# Gp1ba – Platelet glycoprotein Ib alpha chain, Mus musculus [O35930]

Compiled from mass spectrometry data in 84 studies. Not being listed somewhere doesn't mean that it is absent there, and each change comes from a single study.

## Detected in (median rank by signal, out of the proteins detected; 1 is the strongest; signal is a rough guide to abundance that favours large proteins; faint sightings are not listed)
* ascites — no. 220 of 1500 (2 studies, 220 to 230)
* blood serum — no. 120 of 350 (7 studies, 88 to 240)
* blood plasma — no. 180 of 470 (16 studies, middle half 150 to 210)
* synovial fluid — no. 500 of 2000 (1 study)
* blood plasma (Mus musculus with Candida albicans) — no. 270 of 450 (1 study)
* bone marrow — no. 1500 of 6200 (3 studies, 420 to 1600)
* urine — no. 910 of 2000 (1 study)
* spleen — no. 1800 of 7000 (10 studies, middle half 1500 to 2000)
* femur — no. 1800 of 6200 (1 study)
* mast cells — no. 1900 of 6600 (1 study)
* lineage-negative bone marrow cells — no. 1600 of 4000 (1 study)
* forearm bone — no. 2000 of 6400 (1 study)
* blood basophils — no. 1500 of 3700 (1 study)
* aorta — no. 1600 of 4000 (2 studies, 1200 to 2000)
* lung — no. 2200 of 6300 (9 studies, middle half 1400 to 3300)
* subcutaneous white adipose tissue — no. 2200 of 6100 (1 study)
* cerebrospinal fluid — no. 1400 of 2400 (2 studies, 1100 to 1800)
* heart — no. 2000 of 4600 (7 studies, 810 to 3400)
* pelvis — no. 2400 of 6100 (1 study)
* splenic red pulp macrophages — no. 2600 of 6400 (1 study)
* gonadal adipose tissue — no. 2700 of 6400 (1 study)
* right atrium — no. 2500 of 5500 (1 study)
* calvaria — no. 2500 of 4600 (1 study)
* CD4+ T cells — no. 2700 of 4100 (2 studies, 390 to 5100)
* heart left ventricle — no. 3300 of 5100 (1 study)
* left atrium — no. 3400 of 5500 (1 study)
* thoracic aorta — no. 4200 of 7900 (1 study)
* left ventricle — no. 3400 of 5200 (2 studies, 3300 to 3500)
* right ventricle — no. 3500 of 5100 (1 study)
* visceral adipose tissue — no. 3900 of 6300 (2 studies, 2200 to 5600)
* liver — no. 4400 of 7800 (7 studies, 2100 to 5400)
* brown adipose tissue — no. 4200 of 6300 (2 studies, 3100 to 5200)
* mammary xenograft tumor (Homo sapiens with Mus musculus) — no. 4800 of 8100 (1 study)
* adipose tissue — no. 4400 of 6500 (1 study)
* pancreas — no. 5100 of 7900 (1 study)
* subcutaneous adipose tissue — no. 5700 of 8700 (1 study)

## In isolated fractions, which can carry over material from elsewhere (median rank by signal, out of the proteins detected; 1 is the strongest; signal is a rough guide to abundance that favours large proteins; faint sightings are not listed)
* blood serum, extracellular vesicles (Mus musculus with Leishmania infantum) — no. 66 of 280 (1 study)
* blood plasma, extracellular vesicles (Mus musculus with Homo sapiens with Plasmodium vivax) — no. 70 of 250 (1 study)
* spleen, integral membranes — no. 250 of 2200 (1 study)
* blood serum, depleted of abundant proteins — no. 150 of 740 (3 studies, 86 to 160)
* heart, mitochondria — no. 340 of 2000 (1 study)
* lung, integral membranes — no. 610 of 2200 (1 study)
* lung, nuclear extract — no. 1400 of 7400 (1 study)

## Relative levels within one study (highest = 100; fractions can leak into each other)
* lung 100
* spleen 100, bone marrow 89, lung 28, heart 19, down to brain 2

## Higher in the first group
* cultured primary mouse mast cells | IL-4 vs untreated | 2x (n=4)
* cultured primary mouse mast cells | IgE and IL-4 vs untreated | 2x (n=4)
* cultured primary mouse mast cells | IL-4 and IL-33 vs untreated | 1.7x (n=4)
* cultured primary mouse mast cells | IgE, IL-4 and IL-33 vs untreated | 1.5x (n=4)
* spleen of C57BL/6J mice | 4 weeks vs 1 week of age | 1.8x (n=10)

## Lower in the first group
* blood plasma of C57BL/6 (Black) mice | 5 days after Trypanosoma brucei brucei infection vs before infection, in control Black mice | 4.4x (n=4)
* blood plasma of haptoglobin-knockout mice | 5 days after Trypanosoma brucei brucei infection vs before infection, in haptoglobin-knockout mice | 1.9x (n=4)
* blood plasma of C57BL/6 (Black) mice | 12 days after Trypanosoma brucei brucei infection vs before infection, in control Black mice | 3.5x (n=3)
* serum of adult male DBA/2 mice | malaria-associated ARDS at 7 days post-infection vs uninfected control | 4.5x (n=4)
* serum of adult male DBA/2 mice | malaria-associated ARDS at 9 days post-infection vs uninfected control | 2.7x (n=4)
* TCA/acetone-precipitated serum of adult male DBA/2 mice | malaria-associated ARDS at 7 days post-infection vs uninfected control | 5.1x (n=4)
* TCA/acetone-precipitated serum of adult male DBA/2 mice | malaria-associated ARDS at 9 days post-infection vs uninfected control | 2.6x (n=4)
* heart tissue of mice | heterozygous Chchd10 mutant knock-in vs wild type | 1.4x (n=4)
* livers of adult female mice after 24 h fasting | hepatocyte Tsc1 knockout vs wild type | 1.5x (n=4)
* livers of adult female mice after 24 h fasting | hepatocyte Tsc1 knockout with RagA GTP vs wild type | 1.9x (n=4)
* lung of adult C57BL/6J mice | bleomycin (21 days) vs PBS, in wild type | 1.3x (n=3)
* cultured primary mouse mast cells | IgE and IL-33 vs untreated | 1.8x (n=4)

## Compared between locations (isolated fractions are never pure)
* Mus musculus | lung vs kidney | quantified only in lung (n=3)
* heart tissue of mice | right atrium vs right ventricle | 2.9x higher (n=3)

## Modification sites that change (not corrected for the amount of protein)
* S714 phosphorylation (O35930): hippocampus of adult male C57BL/6N mice | pilocarpine-induced status epilepticus vs mock treatment, both 4 h after, diazepam given to both | 1.4x lower (n=4)